## Os04g0447800 Glutamate decarboxylase in Oryza sativa

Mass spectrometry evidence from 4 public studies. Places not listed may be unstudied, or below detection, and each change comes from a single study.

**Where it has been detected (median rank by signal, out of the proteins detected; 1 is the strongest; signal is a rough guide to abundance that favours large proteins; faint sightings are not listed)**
shoot (Oryza sativa with Rhizoctonia solani) — no. 1100 of 4300 (1 study)
shoot — no. 1200 of 4300 (1 study)
leaf — no. 2200 of 7500 (3 studies, 950 to 2400)
seed — no. 2500 of 6000 (1 study)

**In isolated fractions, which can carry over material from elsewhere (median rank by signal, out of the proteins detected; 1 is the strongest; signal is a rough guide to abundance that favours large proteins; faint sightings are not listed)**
shoot, extracellular vesicles — no. 580 of 3900 (1 study)
shoot, extracellular vesicles (Oryza sativa with Rhizoctonia solani) — no. 930 of 3300 (1 study)